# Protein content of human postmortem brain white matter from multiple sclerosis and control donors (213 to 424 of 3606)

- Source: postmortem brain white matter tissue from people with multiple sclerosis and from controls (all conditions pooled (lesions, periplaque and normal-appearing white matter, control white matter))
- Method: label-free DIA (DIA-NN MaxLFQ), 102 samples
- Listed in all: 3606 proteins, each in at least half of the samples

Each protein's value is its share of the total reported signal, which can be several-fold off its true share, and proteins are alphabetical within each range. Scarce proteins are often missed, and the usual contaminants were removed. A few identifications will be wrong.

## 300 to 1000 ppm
{"gene name": "ACTN4", "protein name": "Alpha-actinin-4"}
{"gene name": "ACTR1A", "protein name": "Alpha-centractin"}
{"gene name": "ACTR2", "protein name": "Actin-related protein 2"}
{"gene name": "ADD1", "protein name": "Alpha-adducin"}
{"gene name": "AKR1A1", "protein name": "Aldo-keto reductase family 1 member A1"}
{"gene name": "AKR1B1", "protein name": "Aldo-keto reductase family 1 member B1"}
{"gene name": "ALDH5A1", "protein name": "Succinate-semialdehyde dehydrogenase, mitochondrial"}
{"gene name": "AMPH", "protein name": "Amphiphysin"}
{"gene name": "ANK2", "protein name": "Ankyrin-2"}
{"gene name": "ANXA7", "protein name": "Annexin A7"}
{"gene name": "AQP4", "protein name": "Aquaporin-4"}
{"gene name": "ATP1A3", "protein name": "Sodium/potassium-transporting ATPase subunit alpha-3"}
{"gene name": "ATP5MF", "protein name": "ATP synthase F(0) complex subunit f, mitochondrial"}
{"gene name": "ATP5MG", "protein name": "ATP synthase F(0) complex subunit g, mitochondrial"}
{"gene name": "ATP5PB", "protein name": "ATP synthase peripheral stalk subunit b, mitochondrial"}
{"gene name": "ATP5PD", "protein name": "ATP synthase peripheral stalk subunit d, mitochondrial"}
{"gene name": "ATP5PO", "protein name": "ATP synthase peripheral stalk subunit OSCP, mitochondrial"}
{"gene name": "ATP6V1A", "protein name": "V-type proton ATPase catalytic subunit A"}
{"gene name": "ATP6V1B2", "protein name": "V-type proton ATPase subunit B, brain isoform"}
{"gene name": "BCAS1", "protein name": "Breast carcinoma-amplified sequence 1"}
{"gene name": "BIN1", "protein name": "Myc box-dependent-interacting protein 1"}
{"gene name": "BSG", "protein name": "Basigin"}
{"gene name": "CA1", "protein name": "Carbonic anhydrase 1"}
{"gene name": "CADM3", "protein name": "Cell adhesion molecule 3"}
{"gene name": "CADM4", "protein name": "Cell adhesion molecule 4"}
{"gene name": "CAPG", "protein name": "Macrophage-capping protein"}
{"gene name": "CD81", "protein name": "CD81 antigen"}
{"gene name": "CDC42", "protein name": "Cell division control protein 42 homolog"}
{"gene name": "CFL2", "protein name": "Cofilin-2"}
{"gene name": "COL1A1", "protein name": "Collagen alpha-1(I) chain"}
{"gene name": "COTL1", "protein name": "Coactosin-like protein"}
{"gene name": "COX7A2", "protein name": "Cytochrome c oxidase subunit 7A2, mitochondrial"}
{"gene name": "CPNE6", "protein name": "Copine-6"}
{"gene name": "CRYL1", "protein name": "Lambda-crystallin homolog"}
{"gene name": "CRYM", "protein name": "Ketimine reductase mu-crystallin"}
{"gene name": "CYCS", "protein name": "Cytochrome c"}
{"gene name": "DCLK1", "protein name": "Serine/threonine-protein kinase DCLK1"}
{"gene name": "DDAH2", "protein name": "Putative hydrolase DDAH2"}
{"gene name": "DPYSL5", "protein name": "Dihydropyrimidinase-related protein 5"}
{"gene name": "DSTN", "protein name": "Destrin"}
{"gene name": "DTNA", "protein name": "Dystrobrevin alpha"}
{"gene name": "DYNC1H1", "protein name": "Cytoplasmic dynein 1 heavy chain 1"}
{"gene name": "DYNLL1", "protein name": "Dynein light chain 1, cytoplasmic"}
{"gene name": "DYNLL2", "protein name": "Dynein light chain 2, cytoplasmic"}
{"gene name": "DYNLRB1", "protein name": "Dynein light chain roadblock-type 1"}
{"gene name": "EEF1A1/EEF1A1P5", "protein name": "Elongation factor 1-alpha 1"}
{"gene name": "EIF4A2", "protein name": "Eukaryotic initiation factor 4A-II"}
{"gene name": "ENPP6", "protein name": "Glycerophosphocholine cholinephosphodiesterase ENPP6"}
{"gene name": "EPB41L2", "protein name": "Band 4.1-like protein 2"}
{"gene name": "EPB41L3", "protein name": "Band 4.1-like protein 3"}
{"gene name": "FGA", "protein name": "Fibrinogen alpha chain"}
{"gene name": "FSCN1", "protein name": "Fascin"}
{"gene name": "GAP43", "protein name": "Neuromodulin"}
{"gene name": "GGCT", "protein name": "Gamma-glutamylcyclotransferase"}
{"gene name": "GJA1", "protein name": "Gap junction alpha-1 protein"}
{"gene name": "GNAQ", "protein name": "Guanine nucleotide-binding protein G(q) subunit alpha"}
{"gene name": "GNAS", "protein name": "Guanine nucleotide-binding protein G(s) subunit alpha isoforms short"}
{"gene name": "GPM6A", "protein name": "Neuronal membrane glycoprotein M6-a"}
{"gene name": "HP", "protein name": "Haptoglobin"}
{"gene name": "HSP90B1", "protein name": "Endoplasmin"}
{"gene name": "HSPA12A", "protein name": "Heat shock 70 kDa protein 12A"}
{"gene name": "HUWE1", "protein name": "E3 ubiquitin-protein ligase HUWE1"}
{"gene name": "IGKC", "protein name": "Immunoglobulin kappa constant"}
{"gene name": "IGLC2/IGLC3", "protein name": "Immunoglobulin lambda constant 2"}
{"gene name": "IGSF8", "protein name": "Immunoglobulin superfamily member 8"}
{"gene name": "IMMT", "protein name": "MICOS complex subunit MIC60"}
{"gene name": "ITGA7", "protein name": "Integrin alpha-7"}
{"gene name": "KPNB1", "protein name": "Importin subunit beta-1"}
{"gene name": "LANCL1", "protein name": "Glutathione S-transferase LANCL1"}
{"gene name": "LAP3", "protein name": "Cytosol aminopeptidase"}
{"gene name": "LLGL1", "protein name": "Lethal(2) giant larvae protein homolog 1"}
{"gene name": "LMNA", "protein name": "Prelamin-A/C"}
{"gene name": "MACROH2A1", "protein name": "Core histone macro-H2A.1"}
{"gene name": "MAP1A", "protein name": "Microtubule-associated protein 1A"}
{"gene name": "MAP1LC3A", "protein name": "Microtubule-associated protein 1 light chain 3 alpha"}
{"gene name": "MAP4", "protein name": "Microtubule-associated protein 4"}
{"gene name": "MAPK15", "protein name": "Mitogen-activated protein kinase 15"}
{"gene name": "MARCKS", "protein name": "Myristoylated alanine-rich C-kinase substrate"}
{"gene name": "MOBP", "protein name": "Myelin-associated oligodendrocyte basic protein"}
{"gene name": "MT-CO2", "protein name": "Cytochrome c oxidase subunit 2"}
{"gene name": "MYL6", "protein name": "Myosin light polypeptide 6"}
{"gene name": "NDRG1", "protein name": "Protein NDRG1"}
{"gene name": "NFASC", "protein name": "Neurofascin"}
{"gene name": "NPEPPS", "protein name": "Puromycin-sensitive aminopeptidase"}
{"gene name": "PALM", "protein name": "Paralemmin-1"}
{"gene name": "PCBP1", "protein name": "Poly(rC)-binding protein 1"}
{"gene name": "PCMT1", "protein name": "Protein-L-isoaspartate(D-aspartate) O-methyltransferase"}
{"gene name": "PDXK", "protein name": "Pyridoxal kinase"}
{"gene name": "PGD", "protein name": "6-phosphogluconate dehydrogenase, decarboxylating"}
{"gene name": "PGLS", "protein name": "6-phosphogluconolactonase"}
{"gene name": "PHB1", "protein name": "Prohibitin 1"}
{"gene name": "PHYHIPL", "protein name": "Phytanoyl-CoA hydroxylase-interacting protein-like"}
{"gene name": "PIP4K2A", "protein name": "Phosphatidylinositol 5-phosphate 4-kinase type-2 alpha"}
{"gene name": "PITHD1", "protein name": "PITH domain-containing protein 1"}
{"gene name": "PLS3", "protein name": "Plastin-3"}
{"gene name": "PPP2CB", "protein name": "Serine/threonine-protein phosphatase 2A catalytic subunit beta isoform"}
{"gene name": "PPP2R1A", "protein name": "Serine/threonine-protein phosphatase 2A 65 kDa regulatory subunit A alpha isoform"}
{"gene name": "PRPS1", "protein name": "Ribose-phosphate pyrophosphokinase 1"}
{"gene name": "RAB10", "protein name": "Ras-related protein Rab-10"}
{"gene name": "RAB5C", "protein name": "Ras-related protein Rab-5C"}
{"gene name": "RAB6A", "protein name": "Ras-related protein Rab-6A"}
{"gene name": "RAB7A", "protein name": "Ras-related protein Rab-7a"}
{"gene name": "RIDA", "protein name": "2-iminobutanoate/2-iminopropanoate deaminase"}
{"gene name": "RNH1", "protein name": "Ribonuclease inhibitor"}
{"gene name": "RPS27A", "protein name": "Ubiquitin-ribosomal protein eS31 fusion protein"}
{"gene name": "RTN4", "protein name": "Reticulon-4"}
{"gene name": "SFN", "protein name": "14-3-3 protein sigma"}
{"gene name": "SFXN1", "protein name": "Sideroflexin-1"}
{"gene name": "SKP1", "protein name": "S-phase kinase-associated protein 1"}
{"gene name": "SLC25A3", "protein name": "Solute carrier family 25 member 3"}
{"gene name": "SNAP25", "protein name": "Synaptosomal-associated protein 25"}
{"gene name": "SNCG", "protein name": "Gamma-synuclein"}
{"gene name": "SOD2", "protein name": "Superoxide dismutase [Mn], mitochondrial"}
{"gene name": "ST13", "protein name": "Hsc70-interacting protein"}
{"gene name": "STMN2", "protein name": "Stathmin-2"}
{"gene name": "TAGLN2", "protein name": "Transgelin-2"}
{"gene name": "TAGLN3", "protein name": "Transgelin-3"}
{"gene name": "TPPP3", "protein name": "Tubulin polymerization-promoting protein family member 3"}
{"gene name": "TXN", "protein name": "Thioredoxin"}
{"gene name": "TXNL1", "protein name": "Thioredoxin-like protein 1"}
{"gene name": "UBE2N", "protein name": "Ubiquitin-conjugating enzyme E2 N"}
{"gene name": "UBE2V2", "protein name": "Ubiquitin-conjugating enzyme E2 variant 2"}
{"gene name": "VCP", "protein name": "Transitional endoplasmic reticulum ATPase"}
{"gene name": "WBP2", "protein name": "WW domain-binding protein 2"}
{"gene name": "YWHAQ", "protein name": "14-3-3 protein theta"}

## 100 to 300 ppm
{"gene name": "ACAT1", "name": "Acetyl-CoA acetyltransferase, mitochondrial"}
{"gene name": "ADAM22", "name": "Disintegrin and metalloproteinase domain-containing protein 22"}
{"gene name": "ADD3", "name": "Gamma-adducin"}
{"gene name": "ALAD", "name": "Delta-aminolevulinic acid dehydratase"}
{"gene name": "ALDH4A1", "name": "Delta-1-pyrroline-5-carboxylate dehydrogenase, mitochondrial"}
{"gene name": "ALDH6A1", "name": "Methylmalonate-semialdehyde/malonate-semialdehyde dehydrogenase [acylating], mitochondrial"}
{"gene name": "ALYREF", "name": "THO complex subunit 4"}
{"gene name": "ANLN", "name": "Anillin"}
{"gene name": "AP2S1", "name": "AP-2 complex subunit sigma"}
{"gene name": "ARF1", "name": "ADP-ribosylation factor 1"}
{"gene name": "ARPC3", "name": "Actin-related protein 2/3 complex subunit 3"}
{"gene name": "ATP2A2", "name": "Sarcoplasmic/endoplasmic reticulum calcium ATPase 2"}
{"gene name": "ATP5F1C", "name": "ATP synthase F(1) complex subunit gamma, mitochondrial"}
{"gene name": "ATP5F1D", "name": "ATP synthase F(1) complex subunit delta, mitochondrial"}
{"gene name": "BCAN", "name": "Brevican core protein"}
{"gene name": "CA3", "name": "Carbonic anhydrase 3"}
{"gene name": "CALR", "name": "Calreticulin"}
{"gene name": "CAP1", "name": "Adenylyl cyclase-associated protein 1"}
{"gene name": "CAPZB", "name": "F-actin-capping protein subunit beta"}
{"gene name": "CBR3", "name": "Carbonyl reductase [NADPH] 3"}
{"gene name": "CCT3", "name": "T-complex protein 1 subunit gamma"}
{"gene name": "CCT5", "name": "T-complex protein 1 subunit epsilon"}
{"gene name": "CD59", "name": "CD59 glycoprotein"}
{"gene name": "CLIC4", "name": "Chloride intracellular channel protein 4"}
{"gene name": "COX5A", "name": "Cytochrome c oxidase subunit 5A, mitochondrial"}
{"gene name": "COX5B", "name": "Cytochrome c oxidase subunit 5B, mitochondrial"}
{"gene name": "COX6C", "name": "Cytochrome c oxidase subunit 6C"}
{"gene name": "CYC1", "name": "Cytochrome c1, heme protein, mitochondrial"}
{"gene name": "CYRIB", "name": "CYFIP-related Rac1 interactor B"}
{"gene name": "DMTN", "name": "Dematin"}
{"gene name": "DYNC1LI2", "name": "Cytoplasmic dynein 1 light intermediate chain 2"}
{"gene name": "EPB41L1", "name": "Band 4.1-like protein 1"}
{"gene name": "GANAB", "name": "Neutral alpha-glucosidase AB"}
{"gene name": "GDI2", "name": "Rab GDP dissociation inhibitor beta"}
{"gene name": "GLOD4", "name": "Glyoxalase domain-containing protein 4"}
{"gene name": "GLS", "name": "Glutaminase kidney isoform, mitochondrial"}
{"gene name": "GNAI1", "name": "Guanine nucleotide-binding protein G(i) subunit alpha-1"}
{"gene name": "GNG10", "name": "Guanine nucleotide-binding protein G(I)/G(S)/G(O) subunit gamma-10"}
{"gene name": "GPX1", "name": "Glutathione peroxidase 1"}
{"gene name": "GRHPR", "name": "Glyoxylate reductase/hydroxypyruvate reductase"}
{"gene name": "H2AZ1/H2AZ2", "name": "Histone H2A.Z"}
{"gene name": "HADHB", "name": "Trifunctional enzyme subunit beta, mitochondrial"}
{"gene name": "HNRNPC", "name": "Heterogeneous nuclear ribonucleoproteins C1/C2"}
{"gene name": "HPRT1", "name": "Hypoxanthine-guanine phosphoribosyltransferase"}
{"gene name": "HSPA5", "name": "Endoplasmic reticulum chaperone BiP"}
{"gene name": "HSPH1", "name": "Heat shock protein 105 kDa"}
{"gene name": "IDH3A", "name": "Isocitrate dehydrogenase [NAD] subunit alpha, mitochondrial"}
{"gene name": "IGBP1", "name": "Immunoglobulin-binding protein 1"}
{"gene name": "IGHG2", "name": "Immunoglobulin heavy constant gamma 2"}
{"gene name": "ITGA2", "name": "Integrin alpha-2"}
{"gene name": "KRAS", "name": "GTPase KRas"}
{"gene name": "LASP1", "name": "LIM and SH3 domain protein 1"}
{"gene name": "MAP2", "name": "Microtubule-associated protein 2"}
{"gene name": "MTPN", "name": "Myotrophin"}
{"gene name": "MYH9", "name": "Myosin-9"}
{"gene name": "NAPA", "name": "Alpha-soluble NSF attachment protein"}
{"gene name": "NDUFA10", "name": "NADH dehydrogenase [ubiquinone] 1 alpha subcomplex subunit 10, mitochondrial"}
{"gene name": "NDUFA13", "name": "NADH dehydrogenase [ubiquinone] 1 alpha subcomplex subunit 13"}
{"gene name": "OMG", "name": "Oligodendrocyte-myelin glycoprotein"}
{"gene name": "PCBP2", "name": "Poly(rC)-binding protein 2"}
{"gene name": "PDIA3", "name": "Protein disulfide-isomerase A3"}
{"gene name": "PGM1", "name": "Phosphoglucomutase-1"}
{"gene name": "PLCD1", "name": "1-phosphatidylinositol 4,5-bisphosphate phosphodiesterase delta-1"}
{"gene name": "PLEKHB1", "name": "Pleckstrin homology domain-containing family B member 1"}
{"gene name": "PLIN3", "name": "Perilipin-3"}
{"gene name": "PLPP3", "name": "Phospholipid phosphatase 3"}
{"gene name": "PPIB", "name": "Peptidyl-prolyl cis-trans isomerase B"}
{"gene name": "PPP1R14A", "name": "Protein phosphatase 1 regulatory subunit 14A"}
{"gene name": "PRKCA", "name": "Protein kinase C alpha type"}
{"gene name": "PTGES3", "name": "Prostaglandin E synthase 3"}
{"gene name": "RAB11B", "name": "Ras-related protein Rab-11B"}
{"gene name": "RHOB", "name": "Rho-related GTP-binding protein RhoB"}
{"gene name": "RHOC", "name": "Rho-related GTP-binding protein RhoC"}
{"gene name": "RPL18A", "name": "Large ribosomal subunit protein eL20"}
{"gene name": "RPL4", "name": "Large ribosomal subunit protein uL4"}
{"gene name": "RUFY3", "name": "Protein RUFY3"}
{"gene name": "S100A13", "name": "Protein S100-A13"}
{"gene name": "SEPTIN9", "name": "Septin-9"}
{"gene name": "SERPINA1", "name": "Alpha-1-antitrypsin"}
{"gene name": "SLC14A1", "name": "Urea transporter 1"}
{"gene name": "SLC3A2", "name": "Amino acid transporter heavy chain SLC3A2"}
{"gene name": "STIP1", "name": "Stress-induced-phosphoprotein 1"}
{"gene name": "TERF2IP", "name": "Telomeric repeat-binding factor 2-interacting protein 1"}
{"gene name": "TMOD2", "name": "Tropomodulin-2"}
{"gene name": "TPM3", "name": "Tropomyosin alpha-3 chain"}
{"gene name": "UQCRC2", "name": "Cytochrome b-c1 complex subunit 2, mitochondrial"}
{"gene name": "UQCRH", "name": "Cytochrome b-c1 complex subunit 6, mitochondrial"}